== Cdc42ep2, Cdc42 effector protein 2 in Mus musculus [Q8JZX9] ==

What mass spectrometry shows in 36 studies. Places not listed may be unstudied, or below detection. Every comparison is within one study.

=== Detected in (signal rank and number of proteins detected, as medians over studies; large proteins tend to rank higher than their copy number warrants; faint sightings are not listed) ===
- glomerulus [no. 2700 of 7400 (2 studies, 830 to 4600)]
- NIH-3T3 cells [no. 2800 of 6200 (2 studies, 2400 to 3100)]
- splenic red pulp macrophages [no. 3400 of 6400 (1 study)]
- hypothalamus [no. 3400 of 6300 (1 study)]
- liver endothelial cells [no. 2700 of 4100 (1 study)]
- subcutaneous white adipose tissue [no. 3700 of 6100 (1 study)]
- embryonic fibroblasts [no. 4200 of 7900 (2 studies, 3900 to 4500)]
- cerebellum [no. 3500 of 5500 (1 study)]
- kidney glomerulus [no. 4600 of 8800 (1 study)]
- glomeruli [no. 4800 of 9700 (1 study)]
- gonadal adipose tissue [no. 4000 of 6400 (1 study)]
- cerebral cortex [no. 4000 of 6300 (1 study)]
- lung [no. 4800 of 8800 (4 studies, 3800 to 6500)]
- liver sinusoidal endothelial cells [no. 4200 of 6500 (1 study)]
- brain [no. 5000 of 7500 (5 studies, 2600 to 7300)]
- spleen [no. 5300 of 7800 (2 studies, 4600 to 6000)]
- fibroblasts [no. 5400 of 7900 (1 study)]

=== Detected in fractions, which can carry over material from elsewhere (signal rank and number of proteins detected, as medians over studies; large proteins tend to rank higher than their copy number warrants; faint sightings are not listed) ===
- lung, nuclear extract [no. 2200 of 7400 (1 study)]

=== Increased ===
- Compound 27 Elovl1 inhibitor (5 days) vs vehicle — cytoplasmic fraction of bone marrow cells from INR leukemic mice co-cultured with bone marrow endothelial cells — 2.2-fold (n=3)
- CDAHFD vs regular chow — liver of mice — 1.5-fold (n=6)
- GCN2iB vs DMSO, in normal arginine medium — mouse MBEC4 brain microvascular endothelial cells — 1.7-fold (n=3)
- CpG vs mock — MutuDC dendritic cell line from mouse — quantified only in CpG (n=3)

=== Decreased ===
- methyl beta-cyclodextrin (24 h) vs vehicle — membrane fraction of bone marrow cells from INR leukemic mice cultured ex vivo — 1.9-fold (n=3)
- lysolecithin lesion at 7 dpi vs no injection — corpus callosum of mice — quantified only in 0 dpi control (n=4)
- lysolecithin lesion at 14 dpi vs no injection — corpus callosum of mice — 1.7-fold (n=5)
- Elp3 knockout vs control, both with 50 nM rapamycin — mouse EPP2 pancreatic cancer cells with doxycycline-induced Cas9 — 2-fold (n=5)
- 50 nM rapamycin (40 h) vs DMSO in Ctu1 knockout cells — mouse EPP2 pancreatic cancer cells with doxycycline-induced Cas9 — 1.6-fold (n=5)
- Kras G12D induction (doxycycline 24 h) vs uninduced — organic phase (non-RNA-bound) protein fraction (OOPS) of mouse iKras pancreatic ductal adenocarcinoma cells — 1.8-fold (n=8)
- 24 h 2D culture of primary hepatocytes vs whole liver — primary hepatocytes isolated from liver of adult male C57BL/6NTac mice and 2D-cultured vs liver of adult male C57BL/6NTac mice — quantified only in Liver (n=8)
- spared nerve injury vs sham surgery, 14 days after — sciatic nerve of 4-week-old male mice — 1.7-fold (n=6)

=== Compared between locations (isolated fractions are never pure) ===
- kidney vs liver, ZT4 — Mus musculus nuclear extract — 2.4-fold higher (n=3)
- lung vs liver, ZT7 — Mus musculus nuclear extract — 4.8-fold higher (n=3)

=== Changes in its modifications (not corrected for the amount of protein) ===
- S101 phosphorylation (Q8JZX9): insulin (100 nM, 10 min) vs no insulin, in control cells — mouse 3T3-L1 adipocytes differentiated in culture — quantified only in control insulin (n=6)
- S101 phosphorylation (Q8JZX9): insulin (100 nM, 10 min) vs no insulin, in TNF-treated cells — mouse 3T3-L1 adipocytes differentiated in culture — 13-fold higher (n=4)
- S101 phosphorylation (Q8JZX9): insulin (100 nM, 10 min) vs no insulin, in MPQ-treated cells — mouse 3T3-L1 adipocytes differentiated in culture — quantified only in MPQ insulin (n=4)
- S101 phosphorylation (Q8JZX9): TNF vs untreated, both insulin-stimulated — mouse 3T3-L1 adipocytes differentiated in culture — 3.3-fold higher (n=4)
- S109 phosphorylation (Q8JZX9): Fgfr2 lacking exon 18 vs full-length Fgfr2 — mouse NMuMG mammary epithelial cells stably expressing the indicated construct — 1.7-fold lower (n=4)
- S137+S141+S145 phosphorylation (Q8JZX9): TrkC D240A;D242A knock-in vs wild type — cortex of 4-6 week-old mice — 1.3-fold lower (n=4)
- S145 phosphorylation (Q8JZX9): full-length Fgfr2 overexpression vs GFP — mouse NMuMG mammary epithelial cells stably expressing the indicated construct — 1.6-fold higher (n=4)
- S78 phosphorylation (Q8JZX9): TNF vs untreated, both insulin-stimulated — mouse 3T3-L1 adipocytes differentiated in culture — 2.2-fold higher (n=4)